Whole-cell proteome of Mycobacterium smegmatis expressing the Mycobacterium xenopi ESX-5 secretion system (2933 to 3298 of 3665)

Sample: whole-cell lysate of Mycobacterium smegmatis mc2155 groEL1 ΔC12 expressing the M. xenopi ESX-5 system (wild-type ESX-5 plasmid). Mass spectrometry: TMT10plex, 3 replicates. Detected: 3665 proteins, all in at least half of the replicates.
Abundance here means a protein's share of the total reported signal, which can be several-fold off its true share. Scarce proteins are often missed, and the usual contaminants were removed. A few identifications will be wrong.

2933. MSMEG_0323 (Acyl-CoA dehydrogenase, short-chain specific, putative) | 33 ppm, found in 2 of 3
2934. MSMEG_5816 (DoxX family protein) | 33 ppm
2935. MSMEG_3787 (D-aminoacylase) | 33 ppm
2936. MSMEG_0338 (Acyl-CoA dehydrogenase fadE12) | 33 ppm
2937. MSMEG_4204 (Catalase) | 33 ppm
2938. MSMEG_4197 (Dihydroorotate dehydrogenase) | 33 ppm, found in 2 of 3
2939. MSMEG_3114 (Photosystem I assembly BtpA) | 33 ppm
2940. MSMEG_1429 (Cytochrome P450-terp) | 33 ppm
2941. MSMEG_5125 (YceI like family protein) | 33 ppm
2942. folB (7,8-dihydroneopterin aldolase) | 33 ppm
2943. MSMEG_0968 (Cytochrome P450) | 33 ppm
2944. MSMEG_4710 (Dihydrolipoamide acetyltransferase component of pyruvate dehydrogenase complex) | 33 ppm, found in 2 of 3
2945. MSMEG_1281 (ATP-dependent exonuclease SbcCD, C subunit-like protein) | 33 ppm
2946. mazF (Probable endoribonuclease MazF) | 33 ppm
2947. MSMEG_3196 (Transmembrane protein) | 33 ppm
2948. rip2 (Putative zinc metalloprotease Rip2) | 33 ppm, found in 2 of 3
2949. MSMEG_4678 (Mycobacterium membrane protein) | 32 ppm
2950. MSMEG_3436 (UDP-N-acetylglucosamine kinase) | 32 ppm
2951. MSMEG_2631 (MATE efflux family protein) | 32 ppm
2952. dxr (1-deoxy-D-xylulose 5-phosphate reductoisomerase) | 32 ppm
2953. MSMEG_0352 (Mammalian cell entry protein) | 32 ppm, found in 2 of 3
2954. MSMEG_2915 (Sensor histidine kinase) | 32 ppm
2955. MSMEG_0086 (1-phosphofructokinase) | 32 ppm
2956. MSMEG_0133 (ABC-transporter integral membrane protein) | 32 ppm
2957. MSMEG_0967 (Peptidase) | 32 ppm
2958. MSMEG_1015 (Transcriptional regulator, TetR family protein) | 32 ppm
2959. murI (Glutamate racemase) | 32 ppm
2960. MSMEG_2949 (Carbon-monoxide dehydrogenase) | 32 ppm
2961. MSMEG_6139 (Putative HTH-type transcriptional regulator) | 32 ppm
2962. MSMEG_5150 (Putative pterin-4-alpha-carbinolamine dehydratase) | 32 ppm
2963. MSMEG_6818 (Dehydrogenase) | 32 ppm
2964. MSMEG_5996 (Acetyl-CoA acetyltransferase) | 32 ppm
2965. MSMEG_3918 (Uncharacterized protein) | 32 ppm
2966. ftsW (Cell division protein FtsW) | 32 ppm
2967. MSMEG_0195 (Steroid monooxygenase) | 32 ppm, found in 2 of 3
2968. MSMEG_5922 (Lipid-transfer protein) | 32 ppm
2969. galT (Galactose-1-phosphate uridylyltransferase) | 32 ppm
2970. MSMEG_3571 (Thioesterase family protein) | 32 ppm, found in 2 of 3
2971. MSMEG_4313 (Glyoxalase/bleomycin resistance protein/dioxygenase) | 32 ppm
2972. MSMEG_5188 (Caax amino protease family protein) | 32 ppm
2973. MSMEG_5028 (HIT family protein) | 31 ppm
2974. MSMEG_2901 (SnoaL-like domain-containing protein) | 31 ppm
2975. fbaA (Fructose-bisphosphate aldolase, class II) | 31 ppm, found in 2 of 3
2976. MSMEG_0280 (Alpha/beta hydrolase fold) | 31 ppm
2977. MSMEG_6143 (Transmembrane protein) | 31 ppm
2978. MSMEG_6058 (Cadmium transporting P-type ATPase) | 31 ppm
2979. MSMEG_3520 (TetR-family protein transcriptional regulator) | 31 ppm
2980. MSMEG_2030 (Transcriptional regulator, TetR family protein) | 31 ppm
2981. MSMEG_5540 (Uncharacterized protein) | 31 ppm
2982. MSMEG_4360 (DUF4185 domain-containing protein) | 31 ppm
2983. MSMEG_6266 (Thiocyanate hydrolase beta subunit) | 31 ppm
2984. MSMEG_0113 (Taurine transport system permease protein TauC) | 31 ppm
2985. MSMEG_2808 (Short-chain dehydrogenase/reductase SDR) | 31 ppm
2986. MSMEG_2382 (5-carboxymethyl-2-hydroxymuconate delta-isomerase) | 31 ppm
2987. MSMEG_3162 (Beta-lactamase) | 31 ppm
2988. MSMEG_0749 (Carbon monoxide dehydrogenase subunit G (CoxG) family protein) | 31 ppm
2989. MSMEG_5479 (Type I antifreeze protein) | 31 ppm
2990. MSMEG_5811 (Transcriptional regulator, TetR family protein) | 31 ppm
2991. MSMEG_6801 (Kinase, pfkB family protein) | 31 ppm
2992. MSMEG_3666 (C-5 sterol desaturase) | 31 ppm, found in 2 of 3
2993. MSMEG_3544 (Luciferase-like domain-containing protein) | 31 ppm
2994. MSMEG_4088 (Transposase) | 30 ppm
2995. sepF (Cell division protein SepF) | 30 ppm
2996. MSMEG_6800 (Phosphoribulokinase/uridine kinase) | 30 ppm
2997. MSMEG_5963 (Glycosyl transferase, family protein 2) | 30 ppm
2998. MSMEG_5718 (Transcriptional regulator, TetR family protein) | 30 ppm
2999. MSMEG_4234 (Uncharacterized protein) | 30 ppm
3000. cbiQ (Cobalt ABC transporter, permease protein CbiQ) | 30 ppm, found in 2 of 3
3001. MSMEG_0466 (Metallopeptidase DUF4344) | 30 ppm
3002. MSMEG_1507 (D-aminopeptidase) | 30 ppm
3003. MSMEG_0874 (Transcriptional regulator, GntR family protein) | 30 ppm
3004. MSMEG_2620 (Glyoxalase-like domain-containing protein) | 30 ppm
3005. MSMEG_3437 (Putative esterase family protein) | 30 ppm, found in 2 of 3
3006. aroQ (3-dehydroquinate dehydratase) | 30 ppm
3007. MSMEG_5191 (Siderophore binding protein) | 30 ppm
3008. MSMEG_3563 (Drug transporter) | 30 ppm
3009. mtnP (S-methyl-5'-thioadenosine phosphorylase) | 30 ppm
3010. MSMEG_3063 (LemA protein) | 30 ppm
3011. MSMEG_6206 (Serine/threonine protein kinase PksC) | 30 ppm
3012. dehII (Haloacid dehalogenase, type II) | 30 ppm
3013. MSMEG_4460 (Acetolactate synthase) | 30 ppm
3014. MSMEG_4307 (GTP cyclohydrolase 1 type 2 homolog) | 30 ppm
3015. MSMEG_6451 (Transcriptional regulator, ArsR family protein) | 30 ppm
3016. MSMEG_0243 (Haemophore haem-binding domain-containing protein) | 30 ppm
3017. MSMEG_0155 (Transcriptional regulator) | 30 ppm
3018. MSMEG_2922 (Uncharacterized protein) | 30 ppm
3019. rarD (RarD protein) | 30 ppm
3020. MSMEG_6749 (Zinc-ribbon 15 domain-containing protein) | 30 ppm
3021. MSMEG_5803 (Uncharacterized protein) | 30 ppm, found in 2 of 3
3022. MSMEG_4707 (Non-heme bromoperoxidase BPO-A2) | 30 ppm
3023. MSMEG_0480 (Transcriptional regulator, GntR family protein) | 30 ppm, found in 2 of 3
3024. MSMEG_0606 (Transcriptional regulator, TetR family protein) | 30 ppm
3025. MSMEG_3628 (ComA operon protein 2) | 29 ppm
3026. MSMEG_2980 (Putative membrane protein) | 29 ppm
3027. MSMEG_6243 (Response regulator receiver domain protein) | 29 ppm
3028. MSMEG_0685 (Oxidoreductase, molybdopterin-binding subunit) | 29 ppm
3029. MSMEG_0152 (Alanine dehydrogenase/pyridine nucleotide transhydrogenase) | 29 ppm
3030. MSMEG_1102 (Twin-arginine translocation pathway signal) | 29 ppm
3031. MSMEG_3395 (Short chain dehydrogenase) | 29 ppm
3032. MSMEG_4401 (Phosphonoacetaldehyde hydrolase) | 29 ppm
3033. MSMEG_2582 (Uncharacterized protein) | 29 ppm
3034. MSMEG_3458 (Thioesterase-like superfamily protein) | 29 ppm
3035. MSMEG_1940 (Hydrolase, alpha/beta fold family protein) | 29 ppm
3036. MSMEG_5023 (Chitooligosaccharide deacetylase) | 29 ppm
3037. MSMEG_6028 (Transcriptional regulator, LysR family protein) | 29 ppm
3038. MSMEG_5300 (Short-chain type dehydrogenase/reductase) | 29 ppm
3039. MSMEG_5170 (Pyridoxamine 5'-phosphate oxidase family protein) | 29 ppm
3040. MSMEG_2914 (L-idonate 5-dehydrogenase) | 29 ppm
3041. MSMEG_2697 (DUF5313 domain-containing protein) | 29 ppm
3042. MSMEG_0682 (Mycothiol-dependent maleylpyruvate isomerase metal-binding domain-containing protein) | 29 ppm
3043. MSMEG_3592 (Secreted protein) | 29 ppm
3044. MSMEG_1716 (IS3 family protein element, transposase orfA) | 29 ppm
3045. MSMEG_6491 (Aldehyde dehydrogenase) | 28 ppm, found in 2 of 3
3046. MSMEG_6040 (Secreted protein) | 28 ppm
3047. MSMEG_6128 (Two-component system response regulator) | 28 ppm, found in 2 of 3
3048. MSMEG_4853 (Peptidase, M24 family protein) | 28 ppm
3049. MSMEG_6852 (Putative carboxylesterase/lipase) | 28 ppm
3050. MSMEG_2071 (Transcriptional regulator, TetR family protein) | 28 ppm, found in 2 of 3
3051. bpa (Bacterial proteasome activator) | 28 ppm, found in 2 of 3
3052. MSMEG_0544 (Transcriptional regulator) | 28 ppm
3053. MSMEG_0343 (TetR-family protein transcriptional regulator) | 28 ppm
3054. MSMEG_3137 (Oxidoreductase) | 28 ppm, found in 2 of 3
3055. MSMEG_2632 (SAM-dependent methyltransferase) | 28 ppm
3056. MSMEG_6709 (Cyclopentanol dehydrogenase) | 28 ppm
3057. MSMEG_5148 (CTP pyrophosphohydrolase) | 28 ppm
3058. MSMEG_3909 (Deazaflavin-dependent nitroreductase family protein) | 28 ppm, found in 2 of 3
3059. MSMEG_3475 (Uncharacterized protein) | 28 ppm
3060. MSMEG_0850 (Cullin, a subunit of E3 ubiquitin ligase) | 28 ppm
3061. MSMEG_2476 (MarR family protein transcriptional regulatory protein) | 28 ppm
3062. MSMEG_0731 (CYTH domain-containing protein) | 28 ppm
3063. MSMEG_3314 (Transport protein) | 28 ppm, found in 2 of 3
3064. MSMEG_1631 (DNA-binding protein) | 28 ppm
3065. MSMEG_0898 (Tagatose-1,6-bisphosphate aldolase GatY) | 28 ppm
3066. MSMEG_4948 (Sua5/YciO/YrdC/YwlC family protein) | 28 ppm
3067. MSMEG_1458 (Tena/thi-4 family protein) | 28 ppm, found in 2 of 3
3068. MSMEG_5581 (Conserved hypothetical integral membrane protein) | 28 ppm, found in 2 of 3
3069. MSMEG_0348 (Mce-family protein mce3c) | 28 ppm, found in 2 of 3
3070. MSMEG_6081 (Uncharacterized protein) | 28 ppm
3071. MSMEG_6483 (Methyltransferase type 11) | 28 ppm
3072. MSMEG_6879 (Integral membrane protein of the ABC-type Nat permease for neutral amino acids NatD) | 28 ppm
3073. MSMEG_2191 (Acyl-CoA dehydrogenase family protein) | 28 ppm
3074. MSMEG_2069 (Phosphotransferase enzyme family protein) | 28 ppm
3075. MSMEG_5961 (Glycosyl transferase, group 2 family protein, putative) | 28 ppm
3076. MSMEG_3671 (Integral membrane protein) | 28 ppm
3077. MSMEG_1775 (Cytochrome P450 monooxygenase) | 27 ppm
3078. MSMEG_0017 (ABC transporter, permease/ATP-binding protein) | 27 ppm
3079. MSMEG_0563 (Uncharacterized protein) | 27 ppm
3080. MSMEG_6639 (Transcriptional regulator, GntR family protein, putative) | 27 ppm
3081. MSMEG_5503 (Uncharacterized protein) | 27 ppm
3082. MSMEG_5209 (Hydrolase, alpha/beta fold family protein) | 27 ppm
3083. MSMEG_1336 (Flavohemoprotein, putative) | 27 ppm
3084. MSMEG_2878 (Putative acyl-CoA dehydrogenase) | 27 ppm
3085. MSMEG_4110 (3-hydroxyacyl-CoA dehydrogenase) | 27 ppm
3086. MSMEG_2104 (GntR-family protein transcriptional regulator) | 27 ppm
3087. mspB (Porin MspB) | 27 ppm
3088. nei2 (DNA-(apurinic or apyrimidinic site) lyase Nei2) | 27 ppm
3089. MSMEG_3234 (Integral membrane protein) | 27 ppm
3090. MSMEG_0629 (Trans-aconitate 2-methyltransferase) | 27 ppm, found in 2 of 3
3091. MSMEG_1213 (Cytochrome P450 monooxygenase) | 27 ppm, found in 2 of 3
3092. MSMEG_0596 (Bacterial regulatory protein, GntR family protein) | 27 ppm, found in 2 of 3
3093. MSMEG_0824 (KANL3/Tex30 alpha/beta hydrolase-like domain-containing protein) | 27 ppm
3094. garA (Glycogen accumulation regulator GarA) | 27 ppm
3095. MSMEG_0656 (Transcriptional regulator, TetR family protein) | 27 ppm
3096. MSMEG_0460 (Alpha/beta hydrolase fold) | 27 ppm
3097. MSMEG_6570 (Integral membrane protein) | 27 ppm, found in 2 of 3
3098. MSMEG_3812 (Acyl-CoA thioesterase) | 27 ppm
3099. MSMEG_4655 (Transcriptional regulator, AraC family protein) | 27 ppm
3100. MSMEG_2202 (Dimethylaniline monooxygenase) | 27 ppm, found in 2 of 3
3101. MSMEG_6889 (Transposase) | 27 ppm, found in 2 of 3
3102. MSMEG_2626 (YlxR domain-containing protein) | 27 ppm
3103. MSMEG_0671 (S-(Hydroxymethyl)glutathione dehydrogenase) | 27 ppm
3104. cyp125 (Steroid C26-monooxygenase) | 27 ppm
3105. MSMEG_2493 (Aminotransferase, class I and II family protein) | 27 ppm, found in 2 of 3
3106. MSMEG_0463 (MmpL4 protein) | 26 ppm
3107. MSMEG_3609 (Hydride transferase 1) | 26 ppm
3108. MSMEG_2278 (Membrane-bound oxidoreductase) | 26 ppm
3109. MSMEG_3525 (Transcriptional regulator, XRE family protein) | 26 ppm
3110. MSMEG_6561 (Nonspecific lipid-transfer protein) | 26 ppm
3111. MSMEG_3682 (SGNH hydrolase-type esterase domain-containing protein) | 26 ppm
3112. MSMEG_4721 (Permease of the major facilitator superfamily protein) | 26 ppm
3113. MSMEG_5478 (Hydroxypyruvate isomerase, putative) | 26 ppm
3114. MSMEG_6736 (LacI-family protein transcriptional regulator) | 26 ppm
3115. MSMEG_5933 (ArsR family transcriptional regulator) | 26 ppm
3116. MSMEG_6031 (Putative short-chain type dehydrogenase/reductase MSMEG_6031/MSMEI_5872) | 26 ppm
3117. MSMEG_3300 (Oxidoreductase, Gfo/Idh/MocA family protein) | 26 ppm, found in 2 of 3
3118. MSMEG_1578 (Peptidase M22, glycoprotease) | 26 ppm
3119. MSMEG_0837 (Lipoprotein) | 26 ppm
3120. MSMEG_6555 (Transcriptional regulator, TetR family protein, putative) | 26 ppm
3121. MSMEG_5690 (Cyclase/dehydrase) | 26 ppm
3122. MSMEG_4246 (Probable conserved integral membrane protein) | 26 ppm
3123. cobT (Nicotinate-nucleotide--dimethylbenzimidazole phosphoribosyltransferase) | 26 ppm
3124. hydA (Dihydropyrimidinase) | 26 ppm
3125. MSMEG_5416 (LpqU protein) | 26 ppm
3126. MSMEG_4971 (Oxidoreductase) | 26 ppm, found in 2 of 3
3127. MSMEG_3098 (ATPase) | 25 ppm, found in 2 of 3
3128. MSMEG_1107 (Isonitrile hydratase, putative) | 25 ppm
3129. MSMEG_4925 (Transcriptional regulator, Ada family protein/DNA-3-methyladenine glycosylase II) | 25 ppm
3130. MSMEG_1957 (Hydrolase) | 25 ppm
3131. MSMEG_3391 (L-carnitine dehydratase/bile acid-inducible protein F) | 25 ppm
3132. MSMEG_6059 (IrpA) | 25 ppm
3133. MSMEG_1376 (Putative xylulose kinase) | 25 ppm, found in 2 of 3
3134. MSMEG_5458 (Acetyltransferase Pat) | 25 ppm
3135. MSMEG_3693 (Cytochrome P450 monooxygenase) | 25 ppm
3136. MSMEG_0565 (Putative glycosyl transferases group 1) | 25 ppm
3137. MSMEG_0319 (Acyltransferase) | 25 ppm
3138. MSMEG_4034 (NAD dependent epimerase/dehydratase family protein) | 25 ppm
3139. MSMEG_3893 (Uncharacterized protein) | 25 ppm
3140. modA (Molybdate ABC transporter, periplasmic molybdate-binding protein) | 25 ppm, found in 2 of 3
3141. MSMEG_3840 (LysR-family protein transcriptional regulator) | 25 ppm
3142. MSMEG_6811 (ER-bound oxygenase mpaB/mpaB'/Rubber oxygenase catalytic domain-containing protein) | 25 ppm
3143. MSMEG_0670 (FAD dependent oxidoreductase) | 25 ppm
3144. MSMEG_5670 (Efflux membrane protein) | 25 ppm, found in 2 of 3
3145. rdgB (dITP/XTP pyrophosphatase) | 25 ppm
3146. MSMEG_6453 (Sulfate permease) | 25 ppm
3147. MSMEG_0834 (Tuberculin related peptide) | 25 ppm
3148. MSMEG_1867 (Transposase) | 25 ppm
3149. MSMEG_6747 (Oxidoreductase) | 25 ppm
3150. MSMEG_5457 (Shikimate 5-dehydrogenase) | 25 ppm
3151. MSMEG_5601 (Uncharacterized protein) | 25 ppm
3152. MSMEG_3809 (Luciferase-like domain-containing protein) | 25 ppm
3153. MSMEG_4215 (Phosphoribosyltransferase) | 25 ppm, found in 2 of 3
3154. MSMEG_4730 (Fatty acyl-AMP ligase FadD28 and polyketide synthase) | 25 ppm, found in 2 of 3
3155. MSMEG_3146 (Invasin 1) | 25 ppm
3156. MSMEG_3452 (TetR family protein transcriptional regulator) | 25 ppm
3157. MSMEG_0896 (Integral membrane transport protein) | 25 ppm
3158. MSMEG_1895 (HTH-type transcriptional regulator AlsR) | 25 ppm
3159. MSMEG_1381 (MmpS5 protein) | 25 ppm
3160. ung (Uracil-DNA glycosylase) | 25 ppm
3161. MSMEG_3374 (ER-bound oxygenase mpaB/mpaB'/Rubber oxygenase catalytic domain-containing protein) | 24 ppm
3162. MSMEG_4032 (Zinc-binding alcohol dehydrogenase) | 24 ppm
3163. MSMEG_4711 (Pyruvate dehydrogenase E1 component subunit beta) | 24 ppm
3164. MSMEG_6376 (Transcriptional regulator LacI family protein) | 24 ppm
3165. MSMEG_5490 (Exopolyphosphatase) | 24 ppm
3166. MSMEG_5374 (Glutamate--ammonia ligase) | 24 ppm
3167. MSMEG_3645 (BFN domain-containing protein) | 24 ppm
3168. MSMEG_2918 (Short-chain dehydrogenase/reductase SDR) | 24 ppm
3169. MSMEG_3558 (Carboxymethylenebutenolidase) | 24 ppm
3170. MSMEG_0628 (Amidohydrolase family protein) | 24 ppm
3171. MSMEG_6430 (Uncharacterized protein) | 24 ppm
3172. MSMEG_1692 (ECF-family protein RNA polymerase sigma factor) | 24 ppm
3173. MSMEG_1856 (Transmembrane protein) | 24 ppm, found in 2 of 3
3174. nusB (Transcription antitermination protein NusB) | 24 ppm
3175. MSMEG_0015 (Ferric enterobactin transport ATP-binding protein FepC) | 24 ppm
3176. MSMEG_2155 (Trans-2-enoyl-CoA reductase) | 24 ppm
3177. MSMEG_1200 (Serine/threonine-protein kinase PknD) | 24 ppm
3178. MSMEG_0461 (CinZ protein) | 24 ppm
3179. rpsR1 (Small ribosomal subunit protein bS18A) | 24 ppm, found in 2 of 3
3180. MSMEG_1765 (Restriction endonuclease family protein) | 24 ppm
3181. mutY (Adenine DNA glycosylase) | 24 ppm
3182. MSMEG_2867 (3-ketosteroid dehydrogenase) | 24 ppm
3183. MSMEG_5315 (Gp35 protein) | 24 ppm
3184. MSMEG_3389 (Putative acetolactate synthase) | 24 ppm, found in 2 of 3
3185. MSMEG_0104 (Transcriptional regulator, LysR family protein) | 24 ppm
3186. MSMEG_1370 (2-deoxy-scyllo-inosamine dehydrogenase) | 24 ppm
3187. MSMEG_2506 (Carboxyvinyl-carboxyphosphonate phosphorylmutase) | 24 ppm, found in 2 of 3
3188. MSMEG_6538 (3-oxoacyl-(Acyl-carrier-protein) reductase, putative) | 24 ppm
3189. MSMEG_0696 (Alanine-rich protein) | 23 ppm
3190. MSMEG_4066 (Dipeptidyl aminopeptidase) | 23 ppm
3191. MSMEG_0185 (MmpL6 protein) | 23 ppm, found in 2 of 3
3192. MSMEG_3008 (Putative sigma 54 type regulator) | 23 ppm
3193. MSMEG_5418 (Iron permease FTR1) | 23 ppm
3194. octT (Diglucosylglycerate octanoyltransferase) | 23 ppm
3195. MSMEG_6596 (5,10-methylenetetrahydrofolate reductase) | 23 ppm
3196. MSMEG_5901 (TrnB2 protein) | 23 ppm
3197. MSMEG_5871 (HIT family protein) | 23 ppm
3198. MSMEG_1395 (Lipoprotein, putative) | 23 ppm
3199. MSMEG_6407 (Cof-like hydrolase) | 23 ppm
3200. MSMEG_1621 (Pyrimidine-specific ribonucleoside hydrolase RihA) | 23 ppm
3201. MSMEG_5074 (Probable transcriptional regulatory protein) | 23 ppm
3202. MSMEG_5928 (DUF4956 domain-containing protein) | 23 ppm
3203. mraZ (Transcriptional regulator MraZ) | 23 ppm
3204. MSMEG_0414 (Oxidoreductase, 2OG-Fe(II) oxygenase family protein) | 23 ppm, found in 2 of 3
3205. MSMEG_5837 (Glutathione peroxidase) | 23 ppm, found in 2 of 3
3206. MSMEG_2188 (Integral membrane protein) | 23 ppm
3207. MSMEG_5854 (Transcriptional regulator, TetR family protein) | 23 ppm
3208. MSMEG_2507 (IclR-family protein transcriptional regulator) | 23 ppm
3209. MSMEG_5575 (Repressor) | 23 ppm
3210. scpA (Segregation and condensation protein A) | 23 ppm
3211. ribE (Riboflavin synthase, alpha subunit) | 23 ppm
3212. MSMEG_6106 (Epoxide hydrolase) | 22 ppm
3213. MSMEG_4686 (Putative oxidoreductase YdbC) | 22 ppm
3214. MSMEG_1822 (Biotin-[acetyl-CoA-carboxylase] ligase) | 22 ppm, found in 2 of 3
3215. MSMEG_5609 (Dioxygenase) | 22 ppm
3216. MSMEG_6504 (Uncharacterized protein) | 22 ppm, found in 2 of 3
3217. MSMEG_3803 (Lipoprotein LpqH) | 22 ppm
3218. MSMEG_4129 (HTH tetR-type domain-containing protein) | 22 ppm
3219. MSMEG_5741 (DUF218 domain-containing protein) | 22 ppm
3220. MSMEG_0582 (Succinic semialdehyde dehydrogenase) | 22 ppm, found in 2 of 3
3221. MSMEG_5697 (Integral membrane protein) | 22 ppm
3222. MSMEG_5025 (Putative transcriptional regulator) | 22 ppm
3223. MSMEG_1892 (Transferase) | 22 ppm
3224. MSMEG_5352 (N-acetyltransferase domain-containing protein) | 22 ppm
3225. MSMEG_0886 (Serine/threonine-protein kinase PknD) | 22 ppm
3226. MSMEG_5495 (Enoyl-CoA hydratase) | 22 ppm
3227. MSMEG_0259 (Enoyl-CoA hydratase/isomerase) | 22 ppm
3228. MSMEG_4038 (Vanillin dehydrogenase) | 22 ppm
3229. MSMEG_4773 (Amidohydrolase family protein) | 22 ppm, found in 2 of 3
3230. MSMEG_2993 (Acyl-CoA dehydrogenase, C-domain protein) | 22 ppm, found in 2 of 3
3231. MSMEG_2006 (2,3-dihydroxybiphenyl 1,2-dioxygenase) | 22 ppm
3232. MSMEG_1700 (TetR-family protein transcriptional regulator) | 22 ppm, found in 2 of 3
3233. MSMEG_5105 (DUF4440 domain-containing protein) | 22 ppm
3234. MSMEG_2341 (DUF2784 domain-containing protein) | 21 ppm
3235. MSMEG_3941 (GAF family protein) | 21 ppm
3236. MSMEG_0714 (Acyl-CoA dehydrogenase) | 21 ppm
3237. MSMEG_5959 (BioF2-like acetyltransferase domain-containing protein) | 21 ppm
3238. MSMEG_2932 (HIT family protein hydrolase) | 21 ppm
3239. MSMEG_0537 (DUF5313 domain-containing protein) | 21 ppm
3240. MSMEG_5205 (O-acyltransferase WSD1 C-terminal domain-containing protein) | 21 ppm
3241. MSMEG_4322 (Uncharacterized protein) | 21 ppm
3242. MSMEG_2610 (Cobalt transport protein ATP-binding subunit) | 21 ppm
3243. MSMEG_4070 (Transcriptional regulator, TetR family protein, putative) | 21 ppm
3244. MSMEG_0499 (Amino acid permease-associated region) | 21 ppm
3245. MSMEG_0022 (L-ornithine 5-monooxygenase) | 21 ppm, found in 2 of 3
3246. MSMEG_1005 (Methyltransferase type 11) | 21 ppm
3247. MSMEG_1097 (Glycosyl transferase, group 2 family protein) | 21 ppm
3248. MSMEG_6839 (Transcriptional regulator, AraC family protein) | 21 ppm
3249. MSMEG_4662 (Deoxyribose-phosphate aldolase superfamily protein) | 21 ppm
3250. MSMEG_5880 (Nicotine dehydrogenase) | 21 ppm, found in 2 of 3
3251. MSMEG_1799 (Transcriptional regulator) | 21 ppm
3252. MSMEG_5689 (DUF2530 domain-containing protein) | 21 ppm
3253. MSMEG_2194 (MerR-family protein transcriptional regulator) | 21 ppm
3254. MSMEG_2988 (Carbon-nitrogen hydrolase family protein) | 21 ppm
3255. MSMEG_2556 (Beta-glucosidase) | 21 ppm
3256. MSMEG_3741 (Segregation and condensation protein B) | 21 ppm, found in 2 of 3
3257. MSMEG_3615 (Zinc-binding alcohol dehydrogenase family protein) | 21 ppm
3258. MSMEG_3994 (Short chain dehydrogenase) | 21 ppm
3259. MSMEG_2661 (DUF306 domain-containing protein) | 21 ppm
3260. MSMEG_2203 (Alpha/beta hydrolase) | 21 ppm, found in 2 of 3
3261. MSMEG_3694 (Feruloyl-CoA synthetase) | 21 ppm
3262. MSMEG_2761 (Putative secreted alanine rich protein) | 21 ppm
3263. MSMEG_0124 (Transcriptional regulator, GntR family protein) | 21 ppm
3264. MSMEG_0847 (NADH-ubiquinone/plastoquinone oxidoreductase chain 4l family protein) | 21 ppm
3265. ehuC (Ectoine/hydroxyectoine ABC transporter, permease protein EhuC) | 20 ppm
3266. MSMEG_1737 (RNA pseudouridine synthase family protein) | 20 ppm
3267. MSMEG_3567 (Enoyl-CoA hydratase) | 20 ppm, found in 2 of 3
3268. MSMEG_2140 (Fic protein family protein) | 20 ppm
3269. MSMEG_0504 (Carbohydrate kinase) | 20 ppm
3270. MSMEG_0891 (GDP-polyphosphate phosphotransferase) | 20 ppm, found in 2 of 3
3271. MSMEG_4199 (Phospholipid-binding protein, PBP family) | 20 ppm
3272. MSMEG_0306 (Arylamine N-acetyltransferase) | 20 ppm
3273. dcd (dCTP deaminase, dUMP-forming) | 20 ppm
3274. MSMEG_1117 (Transcriptional regulator) | 20 ppm
3275. MSMEG_0484 (Formamidase) | 20 ppm, found in 2 of 3
3276. MSMEG_5965 (Uncharacterized protein) | 20 ppm
3277. MSMEG_6318 (Putative diol dehydratase reactivation protein) | 20 ppm
3278. MSMEG_4514 (Thioesterase domain protein) | 20 ppm
3279. MSMEG_4352 (Putative secreted protein) | 20 ppm
3280. MSMEG_2732 (Uncharacterized protein) | 20 ppm
3281. MSMEG_1270 (Uncharacterized protein) | 20 ppm
3282. MSMEG_2432 (D-alanyl-D-alanine carboxypeptidase) | 20 ppm, found in 2 of 3
3283. MSMEG_3766 (Uncharacterized protein) | 20 ppm, found in 2 of 3
3284. MSMEG_0441 (Mycothiol-dependent maleylpyruvate isomerase metal-binding domain-containing protein) | 20 ppm
3285. MSMEG_3284 (Transcriptional regulator, MarR family protein) | 20 ppm
3286. MSMEG_6920 (Transmembrane protein) | 20 ppm, found in 2 of 3
3287. MSMEG_2534 (Putative carboxylesterase protein) | 19 ppm
3288. MSMEG_2005 (Sugar phosphate isomerase/epimerase) | 19 ppm, found in 2 of 3
3289. MSMEG_0227 (Transcriptional regulator, TetR family protein) | 19 ppm
3290. MSMEG_1577 (tRNA threonylcarbamoyladenosine biosynthesis protein TsaE) | 19 ppm, found in 2 of 3
3291. MSMEG_1203 (Methoxy mycolic acid synthase 1) | 19 ppm, found in 2 of 3
3292. vapC (Ribonuclease VapC) | 19 ppm
3293. MSMEG_3862 (FxsA cytoplasmic membrane protein) | 19 ppm, found in 2 of 3
3294. MSMEG_1794 (Dehydrogenase) | 19 ppm
3295. MSMEG_1298 (Guanine deaminase) | 19 ppm
3296. MSMEG_1997 (N-acyl-D-glutamate amidohydrolase) | 19 ppm, found in 2 of 3
3297. MSMEG_0130 (Transcriptional regulator, GntR family protein) | 19 ppm
3298. MSMEG_3613 (Zinc finger CGNR domain-containing protein) | 19 ppm